# Pseudomonas aeruginosa Putative short chain dehydrogenas (PA14_20980)

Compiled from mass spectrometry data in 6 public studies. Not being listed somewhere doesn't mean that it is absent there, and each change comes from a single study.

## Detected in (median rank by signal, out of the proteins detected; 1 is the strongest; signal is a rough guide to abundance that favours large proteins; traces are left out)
* cultured cells  #1200 of 2700 (4 studies, 950 to 2900)
* pellicle biofilm  #1200 of 1800 (1 study)

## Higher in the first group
* Pseudomonas aeruginosa PA14 liquid cultures | 6 h vs 1 h of growth | 1.8x (n=4)

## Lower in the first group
* Pseudomonas aeruginosa UCBPP-PA14 cells in MOPS minimal medium | 24 h carbon starvation (after nitrogen starvation) vs 48 h nitrogen starvation | quantified only in Nitrogen starved (n=4)
* Pseudomonas aeruginosa UCBPP-PA14 cells in MOPS minimal medium | nutrient-replete growth vs 48 h nitrogen starvation | 3x (n=4)